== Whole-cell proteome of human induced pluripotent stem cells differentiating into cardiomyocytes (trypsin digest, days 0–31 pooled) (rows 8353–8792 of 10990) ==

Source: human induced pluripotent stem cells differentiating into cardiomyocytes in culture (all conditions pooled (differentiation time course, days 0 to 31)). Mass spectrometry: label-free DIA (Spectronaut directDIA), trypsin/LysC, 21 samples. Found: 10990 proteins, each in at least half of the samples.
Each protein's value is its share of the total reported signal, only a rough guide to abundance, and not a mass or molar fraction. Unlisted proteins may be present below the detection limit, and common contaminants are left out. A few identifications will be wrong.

Gene	Protein	Abundance (ppm)	Seen in
UMAD1	UBAP1-MVB12-associated (UMA)-domain containing protein 1	3.7	21/21
FZD8	Frizzled-8	3.7	21/21
GASK1B	Golgi-associated kinase 1B	3.7	21/21
SEMA3C	Semaphorin-3C	3.7	18/21
ZNF775	Zinc finger protein 775	3.7	21/21
NAT8L	N-acetylaspartate synthetase	3.7	21/21
DDIT4	DNA damage-inducible transcript 4 protein	3.7	21/21
RAB22A	Ras-related protein Rab-22A	3.7	21/21
PADI2	Protein-arginine deiminase type-2	3.7	17/21
MITF	Microphthalmia-associated transcription factor	3.7	21/21
RNF4	E3 ubiquitin-protein ligase RNF4	3.7	21/21
KMT5B	Histone-lysine N-methyltransferase KMT5B	3.7	21/21
RFLNA	Refilin-A	3.7	17/21
RIPOR1	Rho family-interacting cell polarization regulator 1	3.7	21/21
MTBP	Mdm2-binding protein	3.7	19/21
PLCL2	Inactive phospholipase C-like protein 2	3.7	21/21
SNN	Stannin	3.7	21/21
METTL21A	Protein N-lysine methyltransferase METTL21A	3.7	20/21
MCM10	Protein MCM10 homolog	3.7	20/21
PLEKHB2	Pleckstrin homology domain containing B2	3.7	21/21
HYI	Putative hydroxypyruvate isomerase	3.7	21/21
SVBP	Small vasohibin-binding protein	3.7	21/21
RNF26	E3 ubiquitin-protein ligase RNF26	3.7	21/21
CASP7	Caspase 7	3.7	21/21
SGSM3	Small G protein signaling modulator 3	3.7	21/21
TFE3	Transcription factor E3	3.7	21/21
B9D2	B9 domain-containing protein 2	3.7	21/21
SRD5A3	Polyprenal reductase	3.7	21/21
DHX32	Putative pre-mRNA-splicing factor ATP-dependent RNA helicase DHX32	3.7	21/21
ZNF808	Zinc finger protein 808	3.7	21/21
PCOLCE	Procollagen C-endopeptidase enhancer 1	3.7	19/21
IQCB1	IQ calmodulin-binding motif-containing protein 1	3.7	21/21
ZNF131	Zinc finger protein 131	3.7	21/21
CASP8AP2	CASP8-associated protein 2	3.7	21/21
RELN	Reelin	3.7	15/21
RNF139	E3 ubiquitin-protein ligase RNF139	3.7	21/21
LOC122526780	Uncharacterized protein	3.7	21/21
CLCN2	Chloride channel protein 2	3.7	21/21
SIRT2	NAD-dependent protein deacetylase sirtuin-2	3.7	21/21
ZGRF1	5'-3' DNA helicase ZGRF1	3.7	19/21
MSTRG.20648.3_20		3.7	21/21
CSPP1	Centrosome and spindle pole associated protein 1	3.7	20/21
RFWD3	E3 ubiquitin-protein ligase RFWD3	3.7	20/21
KEL	Kell blood group glycoprotein	3.7	20/21
PCDHA1	Protocadherin alpha-1	3.7	21/21
ZNF446	Zinc finger protein 446	3.7	21/21
GREB1	Protein GREB1	3.7	21/21
SECISBP2L	Selenocysteine insertion sequence-binding protein 2-like	3.7	21/21
DIXDC1	Dixin	3.7	21/21
MTMR3	Phosphatidylinositol-3,5-bisphosphate 3-phosphatase MTMR3	3.7	21/21
TNK1	Non-receptor tyrosine-protein kinase TNK1	3.7	21/21
CRYBG1	Beta/gamma crystallin domain-containing protein 1	3.7	18/21
DBF4	Protein DBF4 homolog A	3.7	18/21
ZNF597	Zinc finger protein 597	3.6	21/21
SLC26A2	Sulfate transporter	3.6	21/21
PDZRN3	E3 ubiquitin-protein ligase PDZRN3	3.6	21/21
CEP85	Centrosomal protein of 85 kDa	3.6	21/21
BBS4	BBSome complex member BBS4	3.6	21/21
ABCA1	P-type phospholipid transporter	3.6	21/21
GTF2H2C	GTF2H2 family member C	3.6	21/21
SORCS1	VPS10 domain-containing receptor SorCS1	3.6	21/21
CENPA	Histone H3-like centromeric protein A	3.6	21/21
HSPBAP1	HSPB1-associated protein 1	3.6	20/21
TMEM44	Transmembrane protein 44	3.6	21/21
TRIM62	E3 ubiquitin-protein ligase TRIM62	3.6	21/21
ZKSCAN4	Zinc finger protein with KRAB and SCAN domains 4	3.6	21/21
MYO5B	Unconventional myosin-Vb	3.6	21/21
KLF6	Krueppel-like factor 6	3.6	20/21
PCGF1	Polycomb group RING finger protein 1	3.6	21/21
IGFBP5	Insulin-like growth factor-binding protein 5	3.6	19/21
NPTX1	Neuronal pentraxin-1	3.6	18/21
ANKS6	Ankyrin repeat and SAM domain-containing protein 6	3.6	20/21
KCNMB4	Calcium-activated potassium channel subunit beta-4	3.6	21/21
APBA3	Amyloid-beta A4 precursor protein-binding family A member 3	3.6	21/21
THSD4	Thrombospondin type-1 domain-containing protein 4	3.6	21/21
BRF1	Transcription factor IIIB 90 kDa subunit	3.6	21/21
KCTD3	BTB/POZ domain-containing protein KCTD3	3.6	21/21
CACFD1	Calcium channel flower homolog	3.6	21/21
SYT2	Synaptotagmin-2	3.6	18/21
GPANK1	G-patch domain and ankyrin repeats 1	3.6	21/21
TRIM41	E3 ubiquitin-protein ligase TRIM41	3.6	21/21
TAP1	Antigen peptide transporter 1	3.6	21/21
APLF	Aprataxin and PNK-like factor	3.6	21/21
UBOX5	RING finger protein 37	3.6	21/21
ID4	DNA-binding protein inhibitor ID-4	3.6	19/21
RFXANK	DNA-binding protein RFXANK	3.6	21/21
CYP51A1	Lanosterol 14-alpha demethylase	3.6	21/21
CHD5	Chromodomain-helicase-DNA-binding protein 5	3.6	21/21
SATB2	DNA-binding protein SATB	3.6	20/21
PDE1C	Dual specificity calcium/calmodulin-dependent 3',5'-cyclic nucleotide phosphodiesterase 1C	3.6	18/21
IGSF11	Immunoglobulin superfamily member 11	3.6	15/21
SZT2	KICSTOR complex protein SZT2	3.6	21/21
OSBPL7	Oxysterol-binding protein-related protein 7	3.6	21/21
MCUB	Calcium uniporter regulatory subunit MCUb, mitochondrial	3.6	20/21
DUSP22	Dual specificity protein phosphatase 22	3.6	21/21
KRTCAP3	Keratinocyte-associated protein 3	3.6	20/21
THEMIS2	Protein THEMIS2	3.6	18/21
BCL2L11	BCL2 like 11	3.6	21/21
NINJ1	Ninjurin-1	3.6	21/21
RNF115	E3 ubiquitin-protein ligase RNF115	3.6	21/21
DDX11	ATP-dependent DNA helicase DDX11	3.6	21/21
FERRY3	Ferry endosomal RAB5 effector complex subunit 3	3.6	21/21
GYG2	Glycogenin-2	3.6	21/21
HACD1	Very-long-chain (3R)-3-hydroxyacyl-CoA dehydratase 1	3.6	21/21
SIAH1	E3 ubiquitin-protein ligase SIAH1	3.5	21/21
TEDC2	Tubulin epsilon and delta complex protein 2	3.5	19/21
S100A6	Protein S100-A6	3.5	20/21
HS6ST2	Heparan-sulfate 6-O-sulfotransferase 2	3.5	21/21
CAVIN3	Caveolae-associated protein 3	3.5	19/21
CTDSP2	Carboxy-terminal domain RNA polymerase II polypeptide A small phosphatase 2	3.5	21/21
KIF5A	Kinesin-like protein	3.5	20/21
ZNF397	Zinc finger protein 397	3.5	21/21
ZNF414	Zinc finger protein 414	3.5	21/21
DDX60	Probable ATP-dependent RNA helicase DDX60	3.5	21/21
POP5	Ribonuclease P/MRP protein subunit POP5	3.5	21/21
ATP8A1	Phospholipid-transporting ATPase IA	3.5	21/21
TLCD1	TLC domain-containing protein 1	3.5	21/21
FHOD3	FH1/FH2 domain-containing protein 3	3.5	14/21
LPIN1	Phosphatidate phosphatase LPIN1	3.5	21/21
COL21A1	Collagen alpha-1(XXI) chain	3.5	21/21
DGCR2	Integral membrane protein DGCR2/IDD	3.5	21/21
VPS37D	Vacuolar protein sorting-associated protein 37D	3.5	21/21
SEPSECS	O-phosphoseryl-tRNA(Sec) selenium transferase	3.5	21/21
CTAGE9	cTAGE family member 9	3.5	21/21
LAMA4	Laminin subunit alpha-4	3.5	15/21
ACBD4	Acyl-CoA-binding domain-containing protein 4	3.5	21/21
RHOQ	Rho-related GTP-binding protein RhoQ	3.5	21/21
ZNF184	Zinc finger protein 184	3.5	21/21
TWIST2	Twist-related protein 2	3.5	17/21
ARHGEF26	Rho guanine nucleotide exchange factor 26	3.5	21/21
ZNF398	Zinc finger protein 398	3.5	21/21
SAMD4A	Protein Smaug homolog 1	3.5	20/21
GLB1L	Beta-galactosidase-1-like protein	3.5	21/21
CDCA7	Cell division cycle-associated protein 7	3.5	21/21
ZNF561	Zinc finger protein 561	3.5	20/21
SOX2	Transcription factor SOX-2	3.5	18/21
DACT1	Dapper homolog 1	3.5	19/21
FOXB1	Forkhead box protein B1	3.5	16/21
PROSER2	Proline and serine-rich protein 2	3.5	21/21
RYK	Tyrosine-protein kinase RYK	3.5	21/21
LYSMD1	LysM and putative peptidoglycan-binding domain-containing protein 1	3.5	21/21
AIG1	Androgen-induced gene 1 protein	3.5	19/21
A1BG	Alpha-1B-glycoprotein	3.5	20/21
KBTBD8	Kelch repeat and BTB domain-containing protein 8	3.5	21/21
GPR143	G-protein coupled receptor 143	3.5	19/21
MGAT3	Beta-1,4-mannosyl-glycoprotein 4-beta-N-acetylglucosaminyltransferase	3.5	21/21
LGI2	Leucine-rich repeat LGI family member 2	3.5	21/21
TNKS	Poly [ADP-ribose] polymerase tankyrase-1	3.5	21/21
CCM2	Cerebral cavernous malformations 2 protein	3.5	21/21
PM20D2	Xaa-Arg dipeptidase	3.5	21/21
TMEM35B	Transmembrane protein 35B	3.4	21/21
REL	Proto-oncogene c-Rel	3.4	21/21
ZNF195	Zinc finger protein 195	3.4	21/21
SNAPC2	Small nuclear RNA activating complex polypeptide 2	3.4	19/21
MYOCD	Myocardin	3.4	11/21
ABCA7	Phospholipid-transporting ATPase ABCA7	3.4	21/21
CCHCR1	Coiled-coil alpha-helical rod protein 1	3.4	21/21
SLC22A17	Solute carrier family 22 member 17	3.4	21/21
KCNK5	Potassium channel subfamily K member 5	3.4	17/21
ABCA3	Phospholipid-transporting ATPase ABCA3	3.4	21/21
PEX11G	Peroxisomal membrane protein 11C	3.4	21/21
FANCE	Fanconi anemia group E protein	3.4	20/21
TRPC4AP	Short transient receptor potential channel 4-associated protein	3.4	21/21
KHK	Ketohexokinase	3.4	17/21
FAIM	Fas apoptotic inhibitory molecule 1	3.4	21/21
EBF2	Transcription factor COE2	3.4	21/21
RASSF5	Ras association domain-containing protein 5	3.4	15/21
SYNPO	Synaptopodin	3.4	14/21
BRSK2	Serine/threonine-protein kinase BRSK2	3.4	21/21
MECOM	Histone-lysine N-methyltransferase MECOM	3.4	21/21
CYGB	Cytoglobin	3.4	21/21
ZNF689	Zinc finger protein 689	3.4	21/21
ME3	NADP-dependent malic enzyme, mitochondrial	3.4	21/21
RUSC1	AP-4 complex accessory subunit RUSC1	3.4	21/21
SSH1	Protein phosphatase Slingshot homolog 1	3.4	21/21
ZNF101	Zinc finger protein 101	3.4	18/21
ARHGAP31	Rho GTPase-activating protein 31	3.4	21/21
IPMK	Inositol polyphosphate multikinase	3.4	20/21
CCPG1	Cell cycle progression protein 1	3.4	21/21
PDLIM2	PDZ and LIM domain protein 2	3.4	21/21
USP54	Ubiquitin carboxyl-terminal hydrolase 54	3.4	21/21
MSTRG.11997.2_16		3.4	21/21
BAHCC1	BAH domain and coiled-coil containing 1	3.4	21/21
LOC728743	C2H2-type domain-containing protein	3.4	21/21
ZNF852	Zinc finger protein 852	3.4	21/21
MIGA2	Mitoguardin 2	3.4	21/21
NKX2-6	Homeobox protein Nkx-2.6	3.4	12/21
PPM1J	Protein phosphatase 1J	3.4	21/21
KCNAB2	Voltage-gated potassium channel subunit beta-2	3.4	21/21
ZNF180	Zinc finger protein 180	3.4	21/21
AGO4	Protein argonaute-4	3.4	21/21
MIGA1	Mitoguardin 1	3.4	21/21
VSIG10	V-set and immunoglobulin domain-containing protein 10	3.4	21/21
SEMA5A	Semaphorin-5A	3.4	21/21
DOK1	Docking protein 1	3.4	21/21
SOSTDC1	Sclerostin domain-containing protein 1	3.4	21/21
C1orf159	Uncharacterized protein C1orf159	3.4	20/21
RECK	Reversion-inducing cysteine-rich protein with Kazal motifs	3.4	21/21
SMURF2	E3 ubiquitin-protein ligase SMURF2	3.4	21/21
SLC35B3	Adenosine 3'-phospho 5'-phosphosulfate transporter 2	3.4	21/21
SMYD2	N-lysine methyltransferase SMYD2	3.4	21/21
BMP2	Bone morphogenetic protein 2	3.4	20/21
PTS	6-pyruvoyl tetrahydrobiopterin synthase	3.4	21/21
PDGFRB	Platelet-derived growth factor receptor beta	3.4	15/21
CST1	Cystatin-SN	3.4	13/21
AADAT	Kynurenine/alpha-aminoadipate aminotransferase, mitochondrial	3.3	21/21
CORO6	Coronin	3.3	12/21
PPARGC1B	Peroxisome proliferator-activated receptor gamma coactivator 1-beta	3.3	19/21
ATXN1	Ataxin-1	3.3	21/21
HPS5	BLOC-2 complex member HPS5	3.3	21/21
CEP95	Centrosomal protein of 95 kDa	3.3	21/21
MMP11	Stromelysin-3	3.3	21/21
ZNF836	Zinc finger protein 836	3.3	21/21
KLHL36	Kelch-like protein 36	3.3	21/21
NATD1	Protein NATD1	3.3	21/21
TEP1	Telomerase protein component 1	3.3	21/21
NPTX2	Neuronal pentraxin-2	3.3	16/21
ATCAY	Caytaxin	3.3	21/21
TBX2	T-box transcription factor TBX2	3.3	17/21
DENND1B	DENN domain-containing protein 1B	3.3	21/21
RIMKLB	Beta-citrylglutamate synthase B	3.3	21/21
MINDY4	Probable ubiquitin carboxyl-terminal hydrolase MINDY-4	3.3	21/21
L3HYPDH	Trans-3-hydroxy-L-proline dehydratase	3.3	21/21
UBE2E2	Ubiquitin-conjugating enzyme E2 E2	3.3	21/21
PCDHA12	Protocadherin alpha 12	3.3	21/21
JMY	Junction-mediating and -regulatory protein	3.3	21/21
TSPAN15	Tetraspanin-15	3.3	21/21
RAD9A	Cell cycle checkpoint control protein RAD9A	3.3	21/21
PPIP5K1	Inositol hexakisphosphate and diphosphoinositol-pentakisphosphate kinase 1	3.3	21/21
ZNF845	Zinc finger protein 845	3.3	21/21
KIAA0753	Protein moonraker	3.3	21/21
ZSWIM8	Zinc finger SWIM domain-containing protein 8	3.3	21/21
ABCC10	ATP-binding cassette sub-family C member 10	3.3	21/21
MOB3B	MOB kinase activator 3B	3.3	20/21
DLGAP1	Disks large-associated protein 1	3.3	21/21
PPP3CC	Serine/threonine-protein phosphatase 2B catalytic subunit gamma isoform	3.3	21/21
SSX2IP	Afadin- and alpha-actinin-binding protein	3.3	21/21
KCNN2	Potassium calcium-activated channel subfamily N member 2	3.3	21/21
SLC43A3	Equilibrative nucleobase transporter 1	3.3	19/21
MTERF2	Transcription termination factor 2, mitochondrial	3.3	21/21
METTL25	Probable methyltransferase-like protein 25	3.3	21/21
ACOT11	Acyl-coenzyme A thioesterase 11	3.3	21/21
KIAA0232	Uncharacterized protein KIAA0232	3.3	21/21
DALRD3	DALR anticodon-binding domain-containing protein 3	3.3	21/21
TMC6	Transmembrane channel-like protein 6	3.3	21/21
ANGPTL4	Angiopoietin-related protein 4	3.3	20/21
ZNF75A	Zinc finger protein 75A	3.3	21/21
COL9A1	Collagen alpha-1(IX) chain	3.3	21/21
TK2	Thymidine kinase 2, mitochondrial	3.3	21/21
IGFBP4	Insulin-like growth factor-binding protein 4	3.3	21/21
TP53	Cellular tumor antigen p53	3.3	21/21
SHB	SH2 domain-containing adapter protein B	3.3	21/21
PTPRU	Receptor-type tyrosine-protein phosphatase U	3.3	21/21
SLX4IP	Protein SLX4IP	3.3	21/21
MTHFR	Methylenetetrahydrofolate reductase (NADPH)	3.3	21/21
SERF2	Small EDRK-rich factor 2	3.3	21/21
MYOM3	Myomesin-3	3.3	13/21
SAC3D1	SAC3 domain-containing protein 1	3.3	21/21
MFSD12	Major facilitator superfamily domain containing 12	3.2	21/21
CLSTN3	Calsyntenin-3	3.2	21/21
AMMECR1	Nuclear protein AMMECR1	3.2	20/21
CDIN1	CDAN1-interacting nuclease 1	3.2	21/21
CLIP3	CAP-Gly domain-containing linker protein 3	3.2	21/21
UBXN2B	UBX domain-containing protein 2B	3.2	21/21
B3GALT1	Beta-1,3-galactosyltransferase 1	3.2	21/21
RBM18	Probable RNA-binding protein 18	3.2	21/21
NEDD4	E3 ubiquitin-protein ligase NEDD4	3.2	21/21
SDSL	Serine dehydratase-like	3.2	21/21
WDR83	WD repeat domain-containing protein 83	3.2	21/21
ZSWIM1	Zinc finger SWIM domain-containing protein 1	3.2	21/21
STOX2	Storkhead-box protein 2	3.2	21/21
ENST00000592810_19		3.2	21/21
AUNIP	Aurora kinase A- and ninein-interacting protein	3.2	18/21
ZDHHC21	Palmitoyltransferase ZDHHC21	3.2	21/21
PRKAR1B	cAMP-dependent protein kinase type I-beta regulatory subunit	3.2	21/21
LYRM1	LYR motif-containing protein 1	3.2	21/21
TSPAN7	Tetraspanin-7	3.2	21/21
RND3	Rho-related GTP-binding protein RhoE	3.2	21/21
SPIRE1	Protein spire homolog 1	3.2	21/21
NAIF1	Nuclear apoptosis-inducing factor 1	3.2	21/21
CCNE1	G1/S-specific cyclin-E1	3.2	21/21
RAB19	Ras-related protein Rab-19	3.2	20/21
IRX5	Iroquois-class homeodomain protein IRX-5	3.2	21/21
C1QL1	C1q-related factor	3.2	21/21
CLIC5	Chloride intracellular channel protein 5	3.2	11/21
BICRAL	BRD4-interacting chromatin-remodeling complex-associated protein-like	3.2	21/21
CTDNEP1	CTD nuclear envelope phosphatase 1	3.2	21/21
PTPRE	Receptor-type tyrosine-protein phosphatase epsilon	3.2	21/21
PITX2	Homeobox protein	3.2	21/21
TPPP3	Tubulin polymerization-promoting protein family member 3	3.2	18/21
TMEM248	Transmembrane protein 248	3.2	21/21
REEP2	Receptor expression-enhancing protein 2	3.2	21/21
MEF2C	Myocyte-specific enhancer factor 2C	3.2	15/21
NMU	Neuromedin-U	3.2	19/21
COL6A3	Collagen alpha-3(VI) chain	3.2	21/21
ZBTB7B	Zinc finger and BTB domain-containing protein 7B	3.2	21/21
ZCCHC24	Zinc finger CCHC domain-containing protein 24	3.2	20/21
GALNT3	Polypeptide N-acetylgalactosaminyltransferase 3	3.2	21/21
CFAP410	Cilia- and flagella-associated protein 410	3.2	21/21
BMP4	Bone morphogenetic protein 4	3.2	21/21
ALKBH8	tRNA (carboxymethyluridine(34)-5-O)-methyltransferase ALKBH8	3.2	20/21
STIL	SCL-interrupting locus protein	3.2	19/21
TSEN2	tRNA-splicing endonuclease subunit Sen2	3.2	21/21
ADGRL4	Adhesion G protein-coupled receptor L4	3.2	21/21
CPNE8	Copine-8	3.2	19/21
PCDHGB7	Protocadherin gamma-B7	3.2	21/21
MLX	Max-like protein X	3.2	21/21
ASB6	Ankyrin repeat and SOCS box protein 6	3.2	21/21
TUBGCP5	Gamma-tubulin complex component 5	3.2	21/21
IDS	Iduronate 2-sulfatase	3.2	21/21
ANKRD16	Ankyrin repeat domain-containing protein 16	3.2	21/21
SGCB	Beta-sarcoglycan	3.2	21/21
MSTRG.8325.2_12		3.2	21/21
DPPA2	Developmental pluripotency-associated protein 2	3.2	19/21
GSC	Homeobox protein goosecoid	3.2	16/21
DEPDC1B	DEP domain-containing protein 1B	3.2	17/21
NET1	Neuroepithelial cell-transforming gene 1 protein	3.2	19/21
CAV2	Caveolin-2	3.2	17/21
LRRN3	Leucine-rich repeat neuronal protein 3	3.2	17/21
KCNJ5	G protein-activated inward rectifier potassium channel 4	3.2	15/21
NPTXR	Neuronal pentraxin receptor	3.2	21/21
TMEM132E	Transmembrane protein 132E	3.2	18/21
TNNI3K	Serine/threonine-protein kinase TNNI3K	3.2	21/21
IFT57	Intraflagellar transport protein 57 homolog	3.2	21/21
RNF34	E3 ubiquitin-protein ligase RNF34	3.2	21/21
CEP20	Centrosomal protein 20	3.2	21/21
MAT1A	S-adenosylmethionine synthase isoform type-1	3.1	20/21
ZNF709	Zinc finger protein 709	3.1	21/21
ZSCAN12	Zinc finger and SCAN domain-containing protein 12	3.1	21/21
CENPVL3	Centromere protein V-like protein 3	3.1	20/21
UBL3	Ubiquitin-like protein 3	3.1	21/21
ZNF791	Zinc finger protein 791	3.1	21/21
COQ4	Ubiquinone biosynthesis protein COQ4 homolog, mitochondrial	3.1	21/21
EPG5	Ectopic P granules protein 5 homolog	3.1	21/21
ADAMTS12	A disintegrin and metalloproteinase with thrombospondin motifs 12	3.1	21/21
PRICKLE1	Prickle-like protein 1	3.1	21/21
METTL18	Histidine protein methyltransferase 1 homolog	3.1	20/21
POLL	DNA polymerase lambda	3.1	21/21
NMRK2	Nicotinamide riboside kinase 2	3.1	20/21
DMWD	Dystrophia myotonica WD repeat-containing protein	3.1	21/21
TEPSIN	AP-4 complex accessory subunit Tepsin	3.1	21/21
PTP4A1	Protein tyrosine phosphatase type IVA 1	3.1	21/21
IMMP2L	Mitochondrial inner membrane protease subunit 2	3.1	21/21
NEU3	Sialidase-3	3.1	21/21
CASQ2	Calsequestrin-2	3.1	18/21
IFRD1	Interferon-related developmental regulator 1	3.1	21/21
TCAIM	T-cell activation inhibitor, mitochondrial	3.1	21/21
ATF1	Cyclic AMP-dependent transcription factor ATF-1	3.1	21/21
UNC5B	Netrin receptor UNC5B	3.1	21/21
MT-CYB	Cytochrome b	3.1	21/21
TINAGL1	Tubulointerstitial nephritis antigen-like	3.1	21/21
GCNT1	Beta-1,3-galactosyl-O-glycosyl-glycoprotein beta-1,6-N-acetylglucosaminyltransferase	3.1	20/21
FGF17	Fibroblast growth factor 17	3.1	15/21
ZNF264	Zinc finger protein 264	3.1	21/21
GLI4	Zinc finger protein GLI4	3.1	21/21
C6orf136	Uncharacterized protein C6orf136	3.1	21/21
PCTP	Phosphatidylcholine transfer protein	3.1	21/21
ZKSCAN3	Zinc finger protein with KRAB and SCAN domains 3	3.1	21/21
TMEM200B	Transmembrane protein 200B	3.1	21/21
NPHP3	Nephrocystin-3	3.1	21/21
PHF13	PHD finger protein 13	3.1	21/21
RFFL	E3 ubiquitin-protein ligase rififylin	3.1	21/21
PDE9A	High affinity cGMP-specific 3',5'-cyclic phosphodiesterase 9A	3.1	18/21
GDF11	Growth/differentiation factor 11	3.1	21/21
TCHP	Trichoplein keratin filament-binding protein	3.1	21/21
ZNF655	Zinc finger protein 655	3.1	21/21
CCDC126	Coiled-coil domain-containing protein 126	3.1	19/21
ZUP1	Zinc finger-containing ubiquitin peptidase 1	3.1	18/21
RAB17	Ras-related protein Rab-17	3.1	16/21
PTOV1	Prostate tumor-overexpressed gene 1 protein	3.1	21/21
SVIP	Small VCP/p97-interacting protein	3.1	21/21
RNF130	E3 ubiquitin-protein ligase RNF130	3.1	21/21
TNFRSF19	Tumor necrosis factor receptor superfamily member 19	3.1	19/21
KPTN	KICSTOR complex protein kaptin	3.1	21/21
ENTR1	Endosome-associated-trafficking regulator 1	3.1	21/21
ZNF250	Zinc finger protein 250	3.1	21/21
JUN	Transcription factor Jun	3.1	21/21
THEM4	Acyl-coenzyme A thioesterase THEM4	3.1	21/21
HAPLN3	Hyaluronan and proteoglycan link protein 3	3.1	21/21
SLC35E2B	Solute carrier family 35 member E2B	3.1	21/21
DSE	Dermatan-sulfate epimerase	3.1	21/21
PAX7	Paired box 7	3.1	16/21
TTC8	Tetratricopeptide repeat protein 8	3.1	21/21
HIPK2	Homeodomain-interacting protein kinase 2	3.1	19/21
PRRX2	Paired mesoderm homeobox protein 2	3.1	17/21
ZNF552	Zinc finger protein 552	3.1	21/21
RTN4RL1	Reticulon-4 receptor-like 1	3.1	19/21
FNIP1	Folliculin-interacting protein 1	3.1	20/21
RIOK3	Serine/threonine-protein kinase RIO3	3.1	21/21
ZKSCAN1	Zinc finger protein with KRAB and SCAN domains 1	3.1	21/21
ZNF136	Zinc finger protein 136	3.1	21/21
ITFG2	KICSTOR complex protein ITFG2	3.1	21/21
NTS	Neurotensin/neuromedin N	3.1	17/21
ANKRD35	Ankyrin repeat domain-containing protein 35	3.1	18/21
TTMP	TPA-induced transmembrane protein	3.1	21/21
MANEA	Glycoprotein endo-alpha-1,2-mannosidase	3.1	21/21
LOX	Protein-lysine 6-oxidase	3.1	15/21
TBX1	T-box transcription factor TBX1	3.1	20/21
TFDP2	Transcription factor Dp-2	3.1	21/21
USP27X	Ubiquitin carboxyl-terminal hydrolase 27	3.1	21/21
MEPE	Matrix extracellular phosphoglycoprotein	3.1	17/21
CBFA2T2	Protein CBFA2T2	3.1	21/21
ERVMER34-1	Endogenous retroviral envelope protein HEMO	3.1	21/21
TTYH1	Protein tweety homolog 1	3.1	18/21
SLC38A5	Sodium-coupled neutral amino acid transporter 5	3.1	14/21
COLEC11	Collectin-11	3.1	19/21
FASTK	Fas-activated serine/threonine kinase	3.1	21/21
KIT	Mast/stem cell growth factor receptor Kit	3	18/21
LRRC49	Leucine-rich repeat-containing protein 49	3	20/21
BBS2	BBSome complex member BBS2	3	21/21
TSTD2	Thiosulfate sulfurtransferase/rhodanese-like domain-containing protein 2	3	20/21
BTD	Biotinidase	3	21/21
GON4L	GON-4-like protein	3	21/21
TPRN	Taperin	3	21/21
SIRT7	NAD-dependent protein deacetylase sirtuin-7	3	20/21
INPP5E	Phosphatidylinositol polyphosphate 5-phosphatase type IV	3	21/21
THUMPD2	U6 snRNA (guanine-N(2))-methyltransferase THUMPD2	3	21/21
AP1S3	AP-1 complex subunit sigma-3	3	17/21
FBXO42	F-box only protein 42	3	21/21
IL4R	Interleukin-4 receptor subunit alpha	3	21/21
SDCCAG8	Serologically defined colon cancer antigen 8	3	21/21
TTYH2	Protein tweety homolog 2	3	21/21
ZNF606	Zinc finger protein 606	3	21/21
LINGO1	Leucine-rich repeat and immunoglobulin-like domain-containing nogo receptor-interacting protein 1	3	21/21
SRXN1	Sulfiredoxin-1	3	21/21
FBXW4	F-box/WD repeat-containing protein 4	3	21/21
PPP2R3C	Serine/threonine-protein phosphatase 2A regulatory subunit B'' subunit gamma	3	21/21
SLC4A8	Electroneutral sodium bicarbonate exchanger 1	3	21/21
STN1	CST complex subunit STN1	3	21/21
LRP10	Low-density lipoprotein receptor-related protein 10	3	21/21
ZNF407	Zinc finger protein 407	3	21/21
SMTN	Smoothelin	3	21/21
TRIM23	E3 ubiquitin-protein ligase TRIM23	3	19/21
HERPUD2	Homocysteine-responsive endoplasmic reticulum-resident ubiquitin-like domain member 2 protein	3	21/21
PSEN2	Presenilin-2	3	21/21
NTRK3	NT-3 growth factor receptor	3	15/21
GRAMD1B	GRAM domain containing 1B	3	21/21
NFIL3	Nuclear factor interleukin-3-regulated protein	3	21/21
CYB561	Transmembrane ascorbate-dependent reductase CYB561	3	17/21
TAF13	Transcription initiation factor TFIID subunit 13	3	21/21